Plasmodium falciparum PF3D7_1446600 (Centrin-2)

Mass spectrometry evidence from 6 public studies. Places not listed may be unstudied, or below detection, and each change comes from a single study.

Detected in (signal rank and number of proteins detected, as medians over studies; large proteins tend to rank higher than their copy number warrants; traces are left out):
  cultured cells (Plasmodium falciparum with Homo sapiens) [#300 of 2500 (1 study)]
  gametocytes [#460 of 4300 (1 study)]
  asexual blood stage (Plasmodium falciparum with Homo sapiens) [#720 of 5900 (1 study)]
  cultured cells [#600 of 3800 (2 studies, 540 to 670)]
  stage V gametocytes [#480 of 2300 (1 study)]

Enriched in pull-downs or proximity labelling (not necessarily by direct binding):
  streptavidin pull-downs from Plasmodium falciparum PfPhIL1-BirA-GFP blood-stage parasites vs streptavidin pull-downs from Plasmodium falciparum 3D7 blood-stage parasites; PhIL1-BirA-GFP with biotin vs wild-type 3D7 with biotin: 7.7× (n=2)